Title: Gallus gallus CCT8 T-complex protein 1 subunit theta

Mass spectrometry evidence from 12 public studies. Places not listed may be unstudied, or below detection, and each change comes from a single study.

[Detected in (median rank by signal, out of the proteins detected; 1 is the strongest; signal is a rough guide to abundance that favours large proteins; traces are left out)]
- DT40 cells [rank 32 of 5100 (2 studies, 28 to 37)]
- embryonic fibroblasts [rank 39 of 2300 (1 study)]
- DF-1 cells [rank 57 of 2800 (1 study)]
- DF-1 cells (Gallus gallus with Infectious bursal disease virus) [rank 63 of 2900 (1 study)]
- chondrogenic micromass culture [rank 96 of 5900 (1 study)]
- midbrain [rank 110 of 5800 (1 study)]
- brain [rank 130 of 6300 (1 study)]
- bursa of Fabricius (Gallus gallus with Reticuloendotheliosis virus) [rank 170 of 5600 (1 study)]
- skeletal muscle [rank 120 of 1000 (1 study)]
- liver [rank 370 of 3300 (2 studies, 160 to 590)]
- breast muscle [rank 560 of 1300 (1 study)]

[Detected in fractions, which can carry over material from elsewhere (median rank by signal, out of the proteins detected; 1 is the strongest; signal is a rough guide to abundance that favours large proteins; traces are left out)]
- DT40 cells, chromatin [rank 210 of 4200 (1 study)]
- pectoralis major muscle, sarcoplasmic reticulum [rank 280 of 1700 (1 study)]

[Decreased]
- chondrogenic micromass cultures from chicken embryonic limb bud chondroprogenitor cells; day 15 vs day 1 of chondrogenic culture: 1.7x (n=3)
- chondrogenic micromass cultures from chicken embryonic limb bud chondroprogenitor cells; day 6 vs day 1 of chondrogenic culture: 2.4x (n=3)